**Mus musculus Cdh2 – Cadherin-2 (entries 1 to 150 of 301)**

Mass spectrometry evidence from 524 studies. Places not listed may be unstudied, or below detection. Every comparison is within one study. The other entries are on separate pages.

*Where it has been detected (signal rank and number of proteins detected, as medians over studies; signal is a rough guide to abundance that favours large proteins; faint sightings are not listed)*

* cerebrospinal fluid	rank 50 of 900 (8 studies, middle half 36 to 53)
* amniotic fluid	rank 41 of 530 (1 study)
* podocytes	rank 250 of 7400 (1 study)
* KP-1 cells	rank 200 of 3600 (1 study)
* cardiac outflow tract	rank 390 of 6200 (1 study)
* heart infarct border zone	rank 310 of 2900 (1 study)
* left ventricle	rank 410 of 4700 (6 studies, 350 to 920)
* lens fiber cells	rank 300 of 2300 (1 study)
* right ventricle	rank 440 of 4800 (4 studies, 380 to 1000)
* embryonic cerebral cortex	rank 580 of 6200 (2 studies, 210 to 960)
* embryo head	rank 640 of 7400 (1 study)
* dentate gyrus	rank 480 of 3800 (2 studies, 420 to 540)
* urine	rank 200 of 620 (4 studies, 99 to 400)
* heart	rank 550 of 3400 (38 studies, middle half 310 to 670)
* CLU177 cells	rank 650 of 4100 (1 study)
* lens	rank 560 of 3100 (2 studies)
* heart left ventricle	rank 510 of 2500 (8 studies, middle half 330 to 660)
* mixed forebrain culture	rank 600 of 3300 (1 study)
* cortical astrocytes	rank 640 of 3900 (2 studies, 260 to 1000)
* suprachiasmatic nucleus	rank 460 of 1500 (1 study)
* right atrium	rank 900 of 5500 (2 studies, 820 to 990)
* cortical cultures	rank 640 of 2700 (2 studies, 240 to 1000)
* cardiomyocytes	rank 940 of 5800 (2 studies, 710 to 1200)
* hippocampal neurons	rank 1100 of 7300 (2 studies, 830 to 1400)
* neural retina	rank 1000 of 6200 (2 studies, 850 to 1200)
* thalamus	rank 940 of 5200 (2 studies, 730 to 1100)
* cortico-hippocampal neurons	rank 820 of 3800 (1 study)
* medial prefrontal cortex	rank 660 of 2400 (1 study)
* hypothalamus	rank 950 of 5000 (8 studies, middle half 850 to 1200)
* left atrium	rank 990 of 5300 (2 studies, 810 to 1200)
* Hepa 1-6 cells	rank 1100 of 6100 (2 studies, 840 to 1300)
* Pfa1 cells	rank 900 of 4100 (1 study)
* astrocytes	rank 1200 of 6800 (2 studies)
* renal proximal tubule cells	rank 670 of 2000 (1 study)
* hippocampal slice culture	rank 620 of 1800 (1 study)
* cortical neurons	rank 1100 of 5200 (8 studies, middle half 890 to 1300)
* cerebral cortex	rank 1000 of 4500 (15 studies, middle half 820 to 1100)
* NIH-3T3 cells	rank 1200 of 5700 (5 studies, 520 to 2000)
* KPK cells	rank 940 of 3700 (1 study)
* nucleus pulposus	rank 1000 of 4300 (1 study)
* spinal cord neural stem cells	rank 1100 of 5400 (1 study)
* hippocampus	rank 1000 of 4300 (40 studies, middle half 770 to 1300)
* cultured hippocampal neurons	rank 1100 of 4400 (1 study)
* pericytes	rank 1200 of 5000 (1 study)
* Pfa1 embryonic fibroblasts	rank 750 of 1900 (1 study)
* head	rank 1300 of 5800 (1 study)
* brain	rank 1200 of 4400 (44 studies, middle half 920 to 1500)
* frontal cortex	rank 1300 of 5400 (2 studies, 670 to 2000)
* aortic root	rank 900 of 2400 (1 study)
* retina	rank 1000 of 3000 (16 studies, middle half 840 to 1200)
* prefrontal cortex	rank 1400 of 5600 (4 studies, 780 to 1600)
* blood plasma	rank 620 of 1100 (3 studies, 220 to 740)
* cortical cultures (Mus musculus with Human alphaherpesvirus 1)	rank 1200 of 4100 (1 study)
* pancreatic islets	rank 1500 of 5900 (5 studies, 1100 to 2500)
* granulosa cells	rank 1100 of 3200 (1 study)
* B16-F10 cells	rank 1700 of 7400 (1 study)
* testis	rank 1700 of 7200 (5 studies, 1400 to 3400)
* neural stem cells	rank 1300 of 4000 (3 studies, 710 to 1500)
* cortical neurons (Mus musculus with West Nile virus)	rank 1400 of 4800 (1 study)
* NCU10K cells	rank 1200 of 3600 (1 study)
* liver	rank 1400 of 4900 (82 studies, middle half 1100 to 1700)
* brainstem	rank 1400 of 5000 (2 studies, 1300 to 1600)
* striatum	rank 1500 of 5100 (9 studies, middle half 1200 to 1800)
* muscle stem cells	rank 1600 of 5900 (2 studies, 570 to 2600)
* lung fibroblasts	rank 1800 of 7100 (1 study)
* caudate putamen	rank 840 of 1500 (1 study)
* forebrain	rank 1500 of 4700 (2 studies, 810 to 2200)
* cortex	rank 1200 of 2500 (5 studies, 250 to 2200)
* GT1-7 cells	rank 1400 of 3700 (1 study)
* posterior presomitic mesoderm	rank 2000 of 7400 (1 study)
* hepatocytes	rank 1700 of 5300 (4 studies, 580 to 2600)
* motor cortex	rank 1100 of 2100 (1 study)
* ventral mesencephalon	rank 910 of 1500 (1 study)
* neocortex	rank 1700 of 5100 (1 study)
* glomerulus	rank 2000 of 7200 (2 studies, 1600 to 2500)
* corpus callosum	rank 1700 of 5100 (2 studies, 1100 to 2300)
* medial forebrain bundle	rank 930 of 1500 (1 study)
* cerebellum	rank 1500 of 3600 (11 studies, middle half 1300 to 1800)
* ovary	rank 2100 of 6900 (2 studies, 1600 to 2500)
* anterior presomitic mesoderm	rank 2100 of 7500 (1 study)
* primary myoblasts	rank 1800 of 5000 (2 studies, 1100 to 2400)
* muscle	rank 1500 of 3500 (1 study)
* TtT/GF cells	rank 1100 of 2000 (1 study)
* kidney medullary cells	rank 1700 of 4200 (1 study)
* tenocytes	rank 2000 of 6200 (1 study)
* hippocampal CA pyramidal cell layer	rank 1600 of 3800 (1 study)
* Y1 cells	rank 1500 of 3400 (1 study)
* lung tumor-derived cells	rank 1200 of 2000 (1 study)
* thoracic aorta	rank 2400 of 7900 (1 study)
* full-grown oocytes	rank 1200 of 2200 (1 study)
* cardiac endothelial cells	rank 1200 of 2100 (1 study)
* calvaria	rank 1800 of 4600 (1 study)
* nucleus accumbens	rank 1100 of 1700 (4 studies, 930 to 1300)
* dentate gyrus granule cell layer	rank 1700 of 3700 (1 study)
* Purkinje cells	rank 1400 of 2600 (1 study)
* somites	rank 2400 of 7500 (1 study)
* sciatic nerve	rank 2000 of 5500 (6 studies, 1700 to 2400)
* hepatoma cells	rank 2500 of 8600 (1 study)
* dorsal root ganglion	rank 2400 of 7900 (3 studies, 1800 to 3500)
* muscle satellite cells	rank 1400 of 2700 (1 study)
* lymph node fibroblastic reticular cells	rank 1400 of 2800 (1 study)
* embryonic fibroblasts	rank 2100 of 5900 (22 studies, middle half 1100 to 2700)
* cerebral microvessels	rank 1300 of 2300 (1 study)
* primary hepatocytes	rank 2000 of 4900 (2 studies, 960 to 3000)
* neuroblastoma tumor	rank 2600 of 8200 (2 studies, 1600 to 3600)
* brown adipose tissue	rank 2100 of 5300 (6 studies, 1700 to 4500)
* MIN6 cells	rank 2600 of 8300 (1 study)
* femur	rank 2300 of 6200 (1 study)
* spinal cord	rank 1700 of 3400 (4 studies, 1500 to 2200)
* C2C12 myotubes	rank 1800 of 3800 (3 studies, 520 to 2100)
* 3T3-L1 adipocytes	rank 1600 of 3000 (1 study)
* olfactory bulb	rank 1800 of 3600 (3 studies, 870 to 2100)
* circle of Willis	rank 1900 of 4000 (1 study)
* skin fibroblasts	rank 2200 of 5400 (1 study)
* AML12 cells	rank 2300 of 5600 (2 studies, 1700 to 2800)
* calvarial osteoblasts	rank 2100 of 4800 (1 study)
* brain endothelial cells	rank 2200 of 4900 (4 studies, 1600 to 2900)
* kidney	rank 2400 of 5900 (12 studies, middle half 1900 to 2900)
* iKras PDAC cells	rank 2300 of 5100 (1 study)
* midbrain	rank 2300 of 5100 (1 study)
* embryo	rank 2500 of 5700 (1 study)
* peripheral nerve	rank 1800 of 2900 (1 study)
* C2C12 cells	rank 2600 of 6100 (2 studies, 1900 to 3200)
* mIMCD-3 cells	rank 2400 of 5100 (2 studies, 1600 to 3100)
* pelvis	rank 2600 of 6100 (1 study)
* forearm bone	rank 2700 of 6400 (1 study)
* ventral tegmental area	rank 2000 of 3200 (1 study)
* fibroblasts	rank 2900 of 6400 (2 studies, 2400 to 3400)
* spermatocytes	rank 3000 of 7000 (1 study)
* kidney tubules	rank 2900 of 6100 (2 studies, 2500 to 3200)
* retinal progenitor cells	rank 2600 of 4700 (1 study)
* MEF cells	rank 2700 of 5100 (1 study)
* mast cells	rank 3300 of 6600 (1 study)
* lung	rank 3700 of 8400 (5 studies, 1600 to 4400)
* spinal cord stem cell cultures	rank 2900 of 4900 (1 study)
* B16 cells	rank 3100 of 5600 (1 study)
* CD8+ T cells	rank 3900 of 7700 (2 studies, 3300 to 4500)
* lung tumor	rank 3000 of 4400 (1 study)
* primary neurons	rank 4600 of 9200 (1 study)
* jejunum	rank 4300 of 7600 (2 studies, 2800 to 5700)
* adipose tissue	rank 4000 of 6500 (1 study)
* cancer-associated fibroblasts	rank 3800 of 5500 (1 study)
* kidney glomerulus	rank 4900 of 8800 (1 study)
* cultured microglia	rank 4500 of 7000 (1 study)
* liver sinusoidal endothelial cells	rank 4400 of 6500 (1 study)
* large intestine	rank 4800 of 7300 (1 study)
* colon	rank 5400 of 8800 (3 studies, 1100 to 5900)
* subcutaneous adipose tissue	rank 5500 of 8700 (1 study)
* glomeruli	rank 6400 of 9700 (1 study)

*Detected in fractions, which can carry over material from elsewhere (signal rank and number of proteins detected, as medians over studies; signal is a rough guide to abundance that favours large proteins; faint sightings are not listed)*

* pancreatic cancer cells, cell surface	rank 7 of 590 (1 study)